== 40S ribosomal protein S13 (rps13), Salmo salar ==

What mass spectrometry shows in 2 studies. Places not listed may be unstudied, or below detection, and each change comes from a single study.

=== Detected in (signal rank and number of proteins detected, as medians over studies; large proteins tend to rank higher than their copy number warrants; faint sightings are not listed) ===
- pituitary gland | #340 of 9400 (1 study)
- telencephalon | #1200 of 9700 (1 study)
- skin mucus | #410 of 860 (1 study)
- optic tectum | #3200 of 9400 (1 study)
- medulla oblongata | #3200 of 9100 (1 study)
- cerebellum | #3300 of 9300 (1 study)